# PF3D7_0525300 Uncharacterized protein, Plasmodium falciparum

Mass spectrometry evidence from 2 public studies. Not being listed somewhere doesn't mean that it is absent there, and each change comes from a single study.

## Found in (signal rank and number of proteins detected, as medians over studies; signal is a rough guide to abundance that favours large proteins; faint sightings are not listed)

* gametocytes; no. 2700 of 4300 (1 study)
* cultured cells; no. 2800 of 4200 (1 study)

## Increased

* Plasmodium falciparum parasites in cultured human red blood cells, whole cell lysate | GID2 knockout vs wild type | 1.6x (n=5)

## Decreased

* Plasmodium falciparum gametocytes in cultured human red blood cells | GD1 knockout vs wild type, day 3 | 1.6x (n=5)
* Plasmodium falciparum gametocytes in cultured human red blood cells | GD1 knockout vs wild type, day 5 | 2x (n=5)
* Plasmodium falciparum IGP2 gametocytes in cultured human red blood cells | DPL deletion vs wild type, day 6 | 2.1x (n=4)
* Plasmodium falciparum IGP2 gametocytes in cultured human red blood cells | DPL deletion vs wild type, day 9 | 1.6x (n=4)

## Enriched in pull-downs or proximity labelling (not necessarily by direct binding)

* GFP-trap pull-downs from nuclear extract of mixed-stage asexual Plasmodium falciparum 3D7 parasites | PHD2-GFP pull-down vs control beads | 5.8x (n=4)